HROB, Homologous recombination OB-fold protein in Homo sapiens [Q8N3J3]

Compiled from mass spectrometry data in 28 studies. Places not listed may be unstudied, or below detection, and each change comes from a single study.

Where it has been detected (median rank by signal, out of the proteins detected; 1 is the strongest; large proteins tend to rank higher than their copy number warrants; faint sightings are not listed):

- chorionic villi | no. 900 of 1500 (1 study)
- PSN1 cells | no. 4200 of 8900 (1 study)
- D283 Med cells | no. 4400 of 9600 (1 study)
- PANC-1 cells | no. 4700 of 8600 (1 study)
- HEK293 Flp-In cells | no. 5400 of 8400 (1 study)
- trophectoderm-like cells | no. 5600 of 8600 (1 study)
- induced pluripotent stem cells | no. 5500 of 8000 (1 study)
- U2OS cells | no. 5600 of 8000 (1 study)
- HEK293 cells | no. 6700 of 11000 (1 study)
- HCT116 cells | no. 6800 of 11000 (1 study)

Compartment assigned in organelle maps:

- nucleus | U2OS cells

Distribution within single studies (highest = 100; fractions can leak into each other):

- HCC1143 cells 100, HCC38 cells 80, SUM149PT cells 79, CAL-51 cells 71, down to HCC1419 cells 43
- HCC1599 cells 100, MDA-MB-231 cells 85, HCC1937 cells 78, MDA-MB-468 cells 70, down to SUM185PE cells 48

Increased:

- human K029A melanoma cells | pitavastatin plus GGPP vs pitavastatin alone, in BRAF-inhibitor resistant cells | 1.3-fold (n=3)
- human ReNcell neural stem cells differentiated into neurons | day 3 vs day 0 of neuronal induction, 3D culture | 2.3-fold (n=2)
- human ReNcell neural stem cells differentiated into neurons | day 8 vs day 0 of neuronal induction, 3D culture | 4.4-fold (n=2)
- human ReNcell neural stem cells differentiated into neurons | day 18 vs day 0 of neuronal induction, 3D culture | 2.8-fold (n=2)
- human U251 glioblastoma cells under continuous temozolomide treatment | temozolomide for 6 days vs untreated | 1.6-fold (n=5)

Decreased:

- human A431 epidermoid carcinoma cells | gefitinib (48 h) vs untreated, both with control siRNA | 1.5-fold (n=3)
- human HCT-116 colon cancer cells | CB039 (24 h) vs DMSO | 2.9-fold (n=4)
- human HMC3 microglial cells | narciclasine (24 h) vs DMSO | 2.3-fold (n=3)
- proliferative early-passage human IMR90 lung fibroblasts | serum starvation (0.01% FBS, 1 day) vs complete medium | quantified only in untreated (n=3)
- human iPSC-derived cells carrying doxycycline-inducible NGN2, cultured feeder-free | day 7 of neuronal induction vs undifferentiated iPSCs | quantified only in iPSC (n=3)
- human iPSC-derived cells carrying doxycycline-inducible NGN2, cultured feeder-free | day 14 of neuronal induction vs undifferentiated iPSCs | quantified only in iPSC (n=3)
- human induced pluripotent stem cells differentiated into keratinocytes in culture | day 17 of differentiation vs day 0 | 3.4-fold (n=5)
- human K029A melanoma cells | pitavastatin (24 h) vs DMSO, in BRAF-inhibitor resistant cells | 1.3-fold (n=3)
- human NCI-H1944 lung adenocarcinoma cells | IFN-γ (24 h) vs no IFN-γ, both with PTP4A1 siRNA | 1.4-fold (n=3)
- human PANC-1 pancreatic cancer cells | RMC-7977 (24 h) vs DMSO | 2.8-fold (n=3)
- human PANC-1 pancreatic cancer cells | RMC-7977 (168 h) vs DMSO | 2.3-fold (n=3)
- human PC3 cells | compound T (48 h) vs DMSO | 2.1-fold (n=3)
- human ReNcell neural stem cells differentiated into neurons | day 3 vs day 0 of neuronal induction, 2D culture | 2.5-fold (n=2)
- human ReNcell neural stem cells differentiated into neurons | day 18 vs day 0 of neuronal induction, 2D culture | 1.8-fold (n=2)
- human SW1222 colorectal cancer cells | acidic pH 6.4 vs pH 7.4, both in hypoxia | 1.8-fold (n=3)
- human SW620 colorectal adenocarcinoma cells vs human SW480 colorectal adenocarcinoma cells | SW620 vs SW480 cells | 3.5-fold (n=3)

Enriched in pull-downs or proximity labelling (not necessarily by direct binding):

- streptavidin pull-downs of biotinylated proteins from human HEK293T cells expressing BioID-Myc constructs | BioID-Myc-EYA4 pull-down vs BioID-Myc alone | quantified only in BioID-EYA4 (n=4)
- streptavidin pull-downs of biotinylated proteins from human HEK293 T-REx cells expressing miniTurboID-V5 | PRICKLE2 miniTurboID vs miniTurboID alone | quantified only in PRICKLE2 bait (n=5)

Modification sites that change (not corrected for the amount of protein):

- S413 phosphorylation (Q8N3J3): human cardiac myocytes (HCM) in culture | 10% serum (10 min) vs untreated | 4.6-fold lower (n=4)